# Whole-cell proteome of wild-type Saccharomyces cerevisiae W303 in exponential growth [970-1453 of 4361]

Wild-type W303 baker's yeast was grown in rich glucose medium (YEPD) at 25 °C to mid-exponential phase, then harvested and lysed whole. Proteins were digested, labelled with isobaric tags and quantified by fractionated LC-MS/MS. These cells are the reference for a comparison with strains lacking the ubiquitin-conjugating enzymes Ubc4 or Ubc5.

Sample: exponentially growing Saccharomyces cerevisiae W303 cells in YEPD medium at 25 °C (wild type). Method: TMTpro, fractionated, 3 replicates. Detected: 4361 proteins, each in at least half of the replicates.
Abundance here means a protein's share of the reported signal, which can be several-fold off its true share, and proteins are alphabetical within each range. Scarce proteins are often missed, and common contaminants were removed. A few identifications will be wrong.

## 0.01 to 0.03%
AAH1 Adenine deaminase
AAT1 Aspartate aminotransferase, mitochondrial
ABF2 ARS-binding factor 2, mitochondrial
ADP1 Probable ATP-dependent permease
AFG2 ATPase family gene 2 protein
AFG3 Mitochondrial inner membrane m-AAA protease component YTA10
AIM21 Altered inheritance of mitochondria protein 21
AIM24 Altered inheritance of mitochondria protein 24, mitochondrial
AKL1 Serine/threonine-protein kinase AKL1
ALB1 Ribosome biogenesis protein ALB1
ALD3 Aldehyde dehydrogenase [NAD(P)+] 2
ALG11 GDP-Man:Man(3)GlcNAc(2)-PP-Dol alpha-1,2-mannosyltransferase
ALG9 Alpha-1,2-mannosyltransferase ALG9
ALT1 Alanine aminotransferase, mitochondrial
ANP1 Mannan polymerase II complex ANP1 subunit
APL2 AP-1 complex subunit beta-1
APL4 AP-1 complex subunit gamma-1
APL5 AP-3 complex subunit delta
ARC35 Actin-related protein 2/3 complex subunit 2
ARC40 Actin-related protein 2/3 complex subunit 1
ARG8 Acetylornithine aminotransferase, mitochondrial
ARP3 Actin-related protein 3
ARP7 Actin-related protein 7
ARP8 Actin-like protein ARP8
ARP9 Actin-like protein ARP9
ATM1 Iron-sulfur clusters transporter ATM1, mitochondrial
ATP18 ATP synthase subunit J, mitochondrial
BAP3 Valine amino-acid permease
BCH1 Protein BCH1
BCP1 Protein BCP1
BDF1 Bromodomain-containing factor 1
BEM3 GTPase-activating protein BEM3
BLM10 Proteasome activator BLM10
BNA3 Probable kynurenine--oxoglutarate transaminase BNA3
BNI1 Protein BNI1
BNI5 Bud neck protein 5
BOI1 BEM1-interacting protein 1
BOI2 BEM1-interacting protein 2
BPT1 Bile pigment transporter 1
BRE5 UBP3-associated protein BRE5
BRR2 Pre-mRNA-splicing helicase BRR2
BUD21 U3 small nucleolar RNA-associated protein 16
BUD27 Bud site selection protein 27
BUD6 Bud site selection protein 6
CAB4 Phosphopantetheine adenylyltransferase
CAR2 Ornithine aminotransferase
CBP3 Protein CBP3, mitochondrial
CCA1 CCA tRNA nucleotidyltransferase, mitochondrial
CCP1 Cytochrome c peroxidase, mitochondrial
CCS1 Superoxide dismutase 1 copper chaperone
CDC10 Cell division control protein 10
CDC28 Cyclin-dependent kinase 1
CDC9 DNA ligase 1
CET1 mRNA-capping enzyme subunit beta
CEX1 Cytoplasmic export protein 1
CHS1 Chitin synthase 1
CHS2 Chitin synthase 2
CHS3 Chitin synthase 3
CHS5 Chitin biosynthesis protein CHS5
CKA1 Casein kinase II subunit alpha
CKA2 Casein kinase II subunit alpha'
CMK1 Calcium/calmodulin-dependent protein kinase I
CMK2 Calcium/calmodulin-dependent protein kinase II
CMP2 Serine/threonine-protein phosphatase 2B catalytic subunit A2
CMS1 Protein CMS1
COQ1 Hexaprenyl pyrophosphate synthase, mitochondrial
CRH1 Congo red hypersensitive protein 1
CSE1 Importin alpha re-exporter
CSL4 Exosome complex component CSL4
CYC8 General transcriptional corepressor CYC8
DBP6 ATP-dependent RNA helicase DBP6
DBP7 ATP-dependent RNA helicase DBP7
DBP8 ATP-dependent RNA helicase DBP8
DCS1 m7GpppX diphosphatase
DHR2 Probable ATP-dependent RNA helicase DHR2
DIP5 Dicarboxylic amino acid permease
DJP1 DnaJ-like protein 1
DLD1 D-lactate dehydrogenase [cytochrome] 1, mitochondrial
DNF1 Phospholipid-transporting ATPase DNF1
DNF2 Phospholipid-transporting ATPase DNF2
DOA1 Protein DOA1
DOM34 Protein DOM34
DOT5 Peroxiredoxin DOT5
DPH1 2-(3-amino-3-carboxypropyl)histidine synthase subunit 1
DPH2 2-(3-amino-3-carboxypropyl)histidine synthase subunit 2
DPH5 Diphthine methyl ester synthase
DRE2 Fe-S cluster assembly protein DRE2
DSK2 Ubiquitin domain-containing protein DSK2
DUG2 Probable di- and tripeptidase DUG2
DUS1 tRNA-dihydrouridine(16/17) synthase [NAD(P)(+)]
DUT1 Deoxyuridine 5'-triphosphate nucleotidohydrolase
DYN2 Dynein light chain 1, cytoplasmic
ECM32 Putative ATP-dependent RNA helicase ECM32
EDC3 Enhancer of mRNA-decapping protein 3
EFM1 Protein-lysine N-methyltransferase EFM1
EFM5 Protein-lysine N-methyltransferase EFM5
EFR3 Protein EFR3
EHD3 Small ribosomal subunit protein mS47
EPS1 ER-retained PMA1-suppressing protein 1
ERG12 Mevalonate kinase
ERG3 Delta(7)-sterol 5(6)-desaturase ERG3
ERG8 Phosphomevalonate kinase
ERO1 Endoplasmic oxidoreductin-1
ERV25 Endoplasmic reticulum vesicle protein 25
ETR1 Enoyl-[acyl-carrier-protein] reductase, mitochondrial
FAT1 Very long-chain fatty acid transport protein
FDC1 Ferulic acid decarboxylase 1
FET3 Iron transport multicopper oxidase FET3
FLC2 Flavin carrier protein 2
FMP10 Uncharacterized mitochondrial membrane protein FMP10
FMP52 Protein FMP52, mitochondrial
FOL2 GTP cyclohydrolase 1
FPR4 FK506-binding protein 4
FSF1 Sideroflexin FSF1
GAP1 General amino-acid permease GAP1
GAS3 Probable 1,3-beta-glucanosyltransferase GAS3
GCD1 Translation initiation factor eIF2B subunit gamma
GCY1 Glycerol 2-dehydrogenase (NADP(+))
GDA1 Guanosine-diphosphatase
GDH2 NAD-specific glutamate dehydrogenase
GEA1 ARF guanine-nucleotide exchange factor 1
GGA1 ADP-ribosylation factor-binding protein GGA1
GIR2 Protein GIR2
GLC3 1,4-alpha-glucan-branching enzyme
GPA1 Guanine nucleotide-binding protein alpha-1 subunit
GRE3 NADPH-dependent aldose reductase GRE3
GSH1 Glutamate--cysteine ligase
GSH2 Glutathione synthetase GSH2
GSY1 Glycogen [starch] synthase isoform 1
GTB1 Glucosidase 2 subunit beta
GYL1 Probable GTPase-activating protein GYL1
HAM1 Inosine triphosphate pyrophosphatase
HAT1 Histone acetyltransferase type B catalytic subunit
HBS1 Elongation factor 1 alpha-like protein
HCH1 Hsp90 co-chaperone HCH1
HEH2 Inner nuclear membrane protein HEH2
HEK2 Heterogeneous nuclear rnp K-like protein 2
HEL2 E3 ubiquitin-protein ligase HEL2
HEM3 Porphobilinogen deaminase
HFD1 Fatty aldehyde dehydrogenase HFD1
HIP1 Histidine permease
HPR1 THO complex subunit HPR1
HRB1 Serine/arginine (SR)-type shuttling mRNA binding protein HRB1
HRP1 Nuclear polyadenylated RNA-binding protein 4
HRR25 Casein kinase I homolog HRR25
HXT4 Low-affinity glucose transporter HXT4
IES1 Ino eighty subunit 1
IML2 Inclusion body clearance protein IML2
IMP3 U3 small nucleolar ribonucleoprotein protein IMP3
IMP4 U3 small nucleolar ribonucleoprotein protein IMP4
ISN1 IMP-specific 5'-nucleotidase 1
ISW2 ISWI chromatin-remodeling complex ATPase ISW2
IXR1 Intrastrand cross-link recognition protein
JIP5 WD repeat-containing protein JIP5
KCS1 Inositol hexakisphosphate kinase 1
KEL3 Kelch repeat-containing protein 3
KTI12 Protein KTI12
KTR3 Probable mannosyltransferase KTR3
LCB4 Sphingoid long chain base kinase 4
LEM3 Phospholipid-transporting ATPase accessory subunit LEM3
LSM12 Protein LSM12
LSO2 Protein LSO2
LTV1 Protein LTV1
MAP2 Methionine aminopeptidase 2
MCD4 GPI ethanolamine phosphate transferase 1
MCM2 DNA replication licensing factor MCM2
MCM7 DNA replication licensing factor MCM7
MDM20 N-terminal acetyltransferase B complex subunit MDM20
MDY2 Ubiquitin-like protein MDY2
MEU1 S-methyl-5'-thioadenosine phosphorylase
MEX67 mRNA export factor MEX67
MGE1 GrpE protein homolog, mitochondrial
MIC10 MICOS complex subunit MIC10
MIC19 MICOS complex subunit MIC19
MIC26 MICOS subunit MIC26
MIC60 MICOS complex subunit MIC60
MLC1 Myosin light chain 1
MMF1 Protein MMF1, mitochondrial
MNN11 Probable alpha-1,6-mannosyltransferase MNN11
MNN9 Mannan polymerase complexes subunit MNN9
MNP1 Large ribosomal subunit protein bL12m
MOD5 tRNA dimethylallyltransferase
MOT2 General negative regulator of transcription subunit 4
MPD2 Protein disulfide isomerase MPD2
MRH1 Protein MRH1
MRH4 ATP-dependent RNA helicase MRH4, mitochondrial
MRI1 Methylthioribose-1-phosphate isomerase
MRN1 RNA-binding protein MRN1
MRP20 Large ribosomal subunit protein uL23m
MRP51 Small ribosomal subunit protein bS1m
MRP8 Uncharacterized protein MRP8
MRPL10 Large ribosomal subunit protein uL15m
MRPL15 Large ribosomal subunit protein mL57
MRPL16 Large ribosomal subunit protein uL16m
MRPL19 Large ribosomal subunit protein uL11m
MRPL24 Large ribosomal subunit protein bL28m
MRPL35 Large ribosomal subunit protein mL38
MRPL6 Large ribosomal subunit protein uL6m
MRPS17 Small ribosomal subunit protein uS17m
MRS6 Rab proteins geranylgeranyltransferase component A
MRX12 MIOREX complex component 12
MSC1 Meiotic sister chromatid recombination protein 1
MSC3 Meiotic sister-chromatid recombination protein 3
MSC6 Meiotic sister-chromatid recombination protein 6, mitochondrial
MSC7 Putative aldehyde dehydrogenase-like protein YHR039C
MSD1 Aspartate--tRNA ligase, mitochondrial
MSS51 Protein MSS51, mitochondrial
MXR1 Peptide methionine sulfoxide reductase
MYO3 Myosin-3
NAB2 Nuclear polyadenylated RNA-binding protein NAB2
NAB3 Nuclear polyadenylated RNA-binding protein 3
NAM2 Leucine--tRNA ligase, mitochondrial
NAP1 Nucleosome assembly protein
NAS6 Probable 26S proteasome regulatory subunit p28
NBA1 Protein NBA1
NEO1 Phospholipid-transporting ATPase NEO1
NFU1 NifU-like protein, mitochondrial
NIT3 Omega-amidase NIT3
NMD2 Nonsense-mediated mRNA decay protein 2
NMT1 Glycylpeptide N-tetradecanoyltransferase
NOB1 20S-pre-rRNA D-site endonuclease NOB1
NOC4 Nucleolar complex protein 4
NOP10 H/ACA ribonucleoprotein complex subunit NOP10
NOP16 Nucleolar protein 16
NOT5 General negative regulator of transcription subunit 5
NPA3 GPN-loop GTPase 1
NPL3 Serine/arginine (SR)-type shuttling mRNA binding protein NPL3
NPL4 Nuclear protein localization protein 4
NRD1 Protein NRD1
NSA1 Ribosome biogenesis protein NSA1
NTE1 Lysophospholipase NTE1
NUP100 Nucleoporin NUP100/NSP100
NUP116 Nucleoporin NUP116/NSP116
NUP133 Nucleoporin NUP133
NUP157 Nucleoporin NUP157
NUP49 Nucleoporin NUP49/NSP49
NUP53 Nucleoporin NUP53
NUP57 Nucleoporin NUP57
NUP60 Nucleoporin NUP60
NUP82 Nucleoporin NUP82
NUP84 Nucleoporin NUP84
NUT1 Mediator of RNA polymerase II transcription subunit 5
OAC1 Mitochondrial oxaloacetate transport protein
OM45 Mitochondrial outer membrane protein OM45
OSH3 Oxysterol-binding protein homolog 3
OSH6 Oxysterol-binding protein homolog 6
OSM1 Fumarate reductase 2
PAF1 RNA polymerase II-associated protein 1
PAL1 Protein PAL1
PAM16 Mitochondrial import inner membrane translocase subunit TIM16
PAM18 Mitochondrial import inner membrane translocase subunit TIM14
PAN5 2-dehydropantoate 2-reductase
PAN6 Pantoate--beta-alanine ligase
PAR32 Protein PAR32
PBI2 Protease B inhibitor 2
PBY1 Probable tubulin--tyrosine ligase PBY1
PCF11 Protein PCF11
PDR5 Pleiotropic ABC efflux transporter of multiple drugs
PDX3 Pyridoxamine 5'-phosphate oxidase
PEP3 Vacuolar membrane protein PEP3
PEP4 Saccharopepsin
PEP5 E3 ubiquitin-protein ligase PEP5
PFF1 Vacuolar membrane protease
PGA3 Plasma membrane-associated coenzyme Q6 reductase PGA3
PHO13 4-nitrophenylphosphatase
PHO8 Repressible alkaline phosphatase
PHO84 Inorganic phosphate transporter PHO84
PHO85 Cyclin-dependent protein kinase PHO85
PHO91 Low-affinity phosphate transporter PHO91
PLB1 Lysophospholipase 1
PMC1 Calcium-transporting ATPase 2
PMT4 Dolichyl-phosphate-mannose--protein mannosyltransferase 4
PNC1 Nicotinamidase
PNO1 Pre-rRNA-processing protein PNO1
POB3 FACT complex subunit POB3
POL1 DNA polymerase alpha catalytic subunit A
POL3 DNA polymerase delta catalytic subunit
PRE10 Probable proteasome subunit alpha type-7
PRE3 Proteasome subunit beta type-1
PRE7 Proteasome subunit beta type-6
PRI1 DNA primase small subunit
PRO1 Glutamate 5-kinase
PRP19 Pre-mRNA-processing factor 19
PRP28 Pre-mRNA-splicing ATP-dependent RNA helicase PRP28
PRP8 Pre-mRNA-splicing factor 8
PRS4 Ribose-phosphate pyrophosphokinase 4
PRX1 Peroxiredoxin PRX1, mitochondrial
PSE1 Importin subunit beta-3
PTC2 Protein phosphatase 2C homolog 2
PTC7 Protein phosphatase 2C homolog 7, mitochondrial
PTK2 Serine/threonine-protein kinase PTK2/STK2
PUP1 Proteasome subunit beta type-2
PUP2 Proteasome subunit alpha type-5
PXR1 Protein PXR1
PYC1 Pyruvate carboxylase 1
QCR10 Cytochrome b-c1 complex subunit 10, mitochondrial
QNS1 Glutamine-dependent NAD(+) synthetase
RAD23 UV excision repair protein RAD23
RAD3 General transcription and DNA repair factor IIH helicase subunit XPD/RAD3
RAD50 DNA repair protein RAD50
RAI1 Decapping nuclease RAI1
RAP1 DNA-binding protein RAP1
RAS2 Ras-like protein 2
RBA50 RNA polymerase II-associated protein RBA50
RBG2 Ribosome-interacting GTPase 2
RCK2 Serine/threonine-protein kinase RCK2
RCL1 rRNA processing protein RCL1
RDH54 DNA repair and recombination protein RDH54
RDL2 Thiosulfate sulfurtransferase RDL2, mitochondrial
REG1 Resistance to glucose repression protein 1
REI1 Cytoplasmic 60S subunit biogenesis factor REI1
RFC2 Replication factor C subunit 2
RGD2 Rho-GTPase-activating protein RGD2
RGR1 Mediator of RNA polymerase II transcription subunit 14
RIM1 Single-stranded DNA-binding protein RIM1, mitochondrial
RIO2 Serine/threonine-protein kinase RIO2
RKM4 Ribosomal lysine N-methyltransferase 4
RML2 Large ribosomal subunit protein uL2m
RMT2 Protein arginine N-methyltransferase 2
RNA14 mRNA 3'-end-processing protein RNA14
ROT2 Glucosidase 2 subunit alpha
RPA34 DNA-directed RNA polymerase I subunit RPA34
RPA43 DNA-directed RNA polymerase I subunit RPA43
RPB11 DNA-directed RNA polymerase II subunit RPB11
RPB8 DNA-directed RNA polymerases I, II, and III subunit RPABC3
RPC53 DNA-directed RNA polymerase III subunit RPC4
RPC82 DNA-directed RNA polymerase III subunit RPC3
RPF1 Ribosome production factor 1
RPL36B Large ribosomal subunit protein eL36B
RPL4B Large ribosomal subunit protein uL4B
RPL8A Large ribosomal subunit protein eL8A
RPN8 26S proteasome regulatory subunit RPN8
RPO41 DNA-directed RNA polymerase, mitochondrial
RPP1A Large ribosomal subunit protein P1A
RPP2A Large ribosomal subunit protein P2A
RPS1A Small ribosomal subunit protein eS1A
RRB1 Ribosome assembly protein RRB1
RRP14 Ribosomal RNA-processing protein 14
RRP4 Exosome complex component RRP4
RRP43 Exosome complex component RRP43
RRP7 Ribosomal RNA-processing protein 7
RSA4 Ribosome assembly protein 4
RSC2 Chromatin structure-remodeling complex subunit RSC2
RSC3 Chromatin structure-remodeling complex protein RSC3
RSC8 Chromatin structure-remodeling complex protein RSC8
RSM28 Small ribosomal subunit protein mS46
RTN2 Reticulon-like protein 2
RTS1 Serine/threonine-protein phosphatase 2A 56 kDa regulatory subunit delta isoform
RUD3 GRIP domain-containing protein RUD3
SAM1 S-adenosylmethionine synthase 1
SAM4 Homocysteine S-methyltransferase 2
SAP190 SIT4-associating protein SAP190
SAR1 Small COPII coat GTPase SAR1
SAS10 Something about silencing protein 10
SBP1 Single-stranded nucleic acid-binding protein
SCD6 Protein SCD6
SCM4 Protein SCM4
SCS7 Ceramide very long chain fatty acid hydroxylase SCS7
SCT1 Glycerol-3-phosphate O-acyltransferase 1
SDH3 Succinate dehydrogenase [ubiquinone] cytochrome b subunit, mitochondrial
SDO1 Ribosome maturation protein SDO1
SEC17 Alpha-soluble NSF attachment protein
SEC6 Exocyst complex component SEC6
SEC62 Translocation protein SEC62
SEC65 Signal recognition particle subunit SEC65
SER1 Phosphoserine aminotransferase
SER2 Phosphoserine phosphatase
SFA1 S-(hydroxymethyl)glutathione dehydrogenase
SFH5 Phosphatidylinositol transfer protein SFH5
SGD1 Suppressor of glycerol defect protein 1
SGT1 Protein SGT1
SHQ1 Protein SHQ1
SIL1 Nucleotide exchange factor SIL1
SIR4 Regulatory protein SIR4
SIS2 Phosphopantothenoylcysteine decarboxylase subunit SIS2
SKI6 Exosome complex component SKI6
SKT5 Chitin synthase regulator SKT5
SLC1 1-acyl-sn-glycerol-3-phosphate acyltransferase
SMC4 Structural maintenance of chromosomes protein 4
SMT3 Ubiquitin-like protein SMT3
SNF4 5'-AMP-activated protein kinase subunit gamma
SNF7 Vacuolar-sorting protein SNF7
SPE3 Spermidine synthase SPE3
SPT7 SAGA complex subunit SPT7
SRO7 Lethal(2) giant larvae protein homolog SRO7
SRO9 RNA-binding protein SRO9
SRP68 Signal recognition particle subunit SRP68
SSA1 Heat shock protein SSA1
SSF1 Ribosome biogenesis protein SSF1
SSM4 ERAD-associated E3 ubiquitin-protein ligase DOA10
SSS1 Protein transport protein SSS1
STV1 V-type proton ATPase subunit a, Golgi isoform
SUB1 RNA polymerase II transcriptional coactivator SUB1
SVL3 Styryl dye vacuolar localization protein 3
SWH1 Oxysterol-binding protein homolog 1
TAF1 Transcription initiation factor TFIID subunit 1
TAF2 Transcription initiation factor TFIID subunit 2
TAN1 tRNA acetyltransferase TAN1
TAT1 Valine/tyrosine/tryptophan amino-acid permease 1
TCD1 tRNA threonylcarbamoyladenosine dehydratase 1
TCD2 tRNA threonylcarbamoyladenosine dehydratase 2
TFB1 General transcription and DNA repair factor IIH subunit TFB1
TFG1 Transcription initiation factor IIF subunit alpha
THO1 Protein THO1
TIM21 Mitochondrial import inner membrane translocase subunit TIM21
TIM54 Mitochondrial import inner membrane translocase subunit TIM54
TIM9 Mitochondrial import inner membrane translocase subunit TIM9
TMA20 Translation machinery-associated protein 20
TMA46 Translation machinery-associated protein 46
TOM71 Protein TOM71
TOR1 Serine/threonine-protein kinase TOR1
TPS1 Alpha,alpha-trehalose-phosphate synthase [UDP-forming] 56 kDa subunit
TRL1 tRNA ligase
TRM10 tRNA (guanine(9)-N1)-methyltransferase
TRM2 tRNA (uracil(54)-C(5))-methyltransferase
TRM44 tRNA (uracil-O(2)-)-methyltransferase
TRM5 tRNA (guanine(37)-N(1))-methyltransferase
TRM8 tRNA (guanine-N(7)-)-methyltransferase
TRP4 Anthranilate phosphoribosyltransferase
TRX1 Thioredoxin-1
TSC13 Very-long-chain enoyl-CoA reductase
TUB1 Tubulin alpha-1 chain
TUM1 Thiosulfate sulfurtransferase TUM1
TY1A-NL1 Transposon Ty1-NL1 Gag polyprotein
TY2A-OR1 Transposon Ty2-OR1 Gag polyprotein
UBA2 Ubiquitin-activating enzyme E1-like
UBA4 Adenylyltransferase and sulfurtransferase UBA4
UBC9 SUMO-conjugating enzyme UBC9
UBP1 Ubiquitin carboxyl-terminal hydrolase 1
UBP10 Ubiquitin carboxyl-terminal hydrolase 10
UBP14 Ubiquitin carboxyl-terminal hydrolase 14
UBP15 Ubiquitin carboxyl-terminal hydrolase 15
UBP2 Ubiquitin carboxyl-terminal hydrolase 2
UBR1 E3 ubiquitin-protein ligase UBR1
UFD2 E4 ubiquitin-protein ligase UFD2
UFD4 Ubiquitin fusion degradation protein 4
UGA1 4-aminobutyrate aminotransferase
URA4 Dihydroorotase
URB2 Nucleolar pre-ribosomal-associated protein 2
URE2 Transcriptional regulator URE2
UTP13 U3 small nucleolar RNA-associated protein 13
UTP15 U3 small nucleolar RNA-associated protein 15
UTP18 U3 small nucleolar RNA-associated protein 18
UTP23 rRNA-processing protein UTP23
UTP5 U3 small nucleolar RNA-associated protein 5
UTP9 U3 small nucleolar RNA-associated protein 9
VAN1 Mannan polymerase I complex VAN1 subunit
VMA6 V-type proton ATPase subunit d
VMA8 V-type proton ATPase subunit D
VMS1 tRNA endonuclease VMS1
VPS30 Vacuolar protein sorting-associated protein 30
VPS4 Vacuolar protein sorting-associated protein 4
VPS5 Vacuolar protein sorting-associated protein 5
VPS9 Vacuolar protein sorting-associated protein 9
VRP1 Verprolin
VTC1 Vacuolar transporter chaperone complex subunit 1
YAR1 Ankyrin repeat-containing protein YAR1
YBL036C Pyridoxal phosphate homeostasis protein
YCR016W Uncharacterized protein YCR016W
YFR006W Uncharacterized peptidase YFR006W
YFR016C Uncharacterized protein YFR016C
YGR210C Uncharacterized GTP-binding protein YGR210C
YGR266W Uncharacterized protein YGR266W
YIL108W Putative zinc metalloproteinase YIL108W
YJR142W Uncharacterized protein YJR142W
YKL033W-A Probable pseudouridine-5'-phosphatase YKL033W-A
YKR018C IML2-like protein YKR018C
YLR179C Uncharacterized protein YLR179C
YLR257W Uncharacterized protein YLR257W
YME1 Mitochondrial inner membrane i-AAA protease supercomplex subunit YME1
YMR178W Uncharacterized protein YMR178W
YNK1 Nucleoside diphosphate kinase
YNL108C Uncharacterized protein YNL108C
YNL134C Uncharacterized protein YNL134C
YPK1 Serine/threonine-protein kinase YPK1
YPK2 Serine/threonine-protein kinase YPK2/YKR2
YPP1 Cargo-transport protein YPP1
YPR127W Putative pyridoxal reductase
YPR170W-B V-type proton ATPase subunit f
YPT52 GTP-binding protein YPT52
YPT6 GTP-binding protein YPT6
YRF1-1 Y' element ATP-dependent helicase protein 1 copy 1
YSA1 ADP-ribose pyrophosphatase
YTA7 ATPase histone chaperone YTA7